# ALG10B (Dol-P-Glc:Glc(2)Man(9)GlcNAc(2)-PP-Dol alpha-1,2-glucosyltransferase) in Homo sapiens [Q5I7T1]

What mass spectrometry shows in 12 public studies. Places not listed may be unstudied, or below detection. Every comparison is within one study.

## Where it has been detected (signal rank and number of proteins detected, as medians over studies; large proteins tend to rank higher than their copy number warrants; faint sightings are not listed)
exocrine pancreas — #3000 of 6700 (1 study)
Merkel cell carcinoma xenograft tumor (Homo sapiens with Mus musculus) — #4400 of 11000 (1 study)
BE(2)-C cells — #3700 of 7400 (1 study)
SU.86.86 cells — #3800 of 7900 (1 study)
IMR-90 cells — #4200 of 8100 (1 study)
skin — #3500 of 5400 (1 study)
ovarian tumor — #4600 of 8900 (1 study)
H460 cells — #4200 of 6500 (1 study)
OPM-2 cells — #5200 of 8100 (1 study)
KYSE-270 cells — #5500 of 8300 (1 study)
SH-SY5Y cells — #5300 of 7500 (1 study)
SEM cells — #5500 of 8100 (1 study)
MAST109 cells — #5900 of 8700 (1 study)

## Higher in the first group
day 1 vs day 0 of neuronal differentiation, in H9 human embryonic stem cells differentiating into induced neurons by NGN2 induction: 2.3-fold (n=2)
day 2 vs day 0 of neuronal differentiation, in H9 human embryonic stem cells differentiating into induced neurons by NGN2 induction: 2.4-fold (n=2)
day 4 vs day 0 of neuronal differentiation, in H9 human embryonic stem cells differentiating into induced neurons by NGN2 induction: 2.2-fold (n=2)
day 6 vs day 0 of neuronal differentiation, in H9 human embryonic stem cells differentiating into induced neurons by NGN2 induction: 2.6-fold (n=2); this study has 3 more such comparisons

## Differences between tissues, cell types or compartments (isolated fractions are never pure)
islets vs exocrine tissue, non-pregnant, in Homo sapiens: 2.7-fold lower (n=6)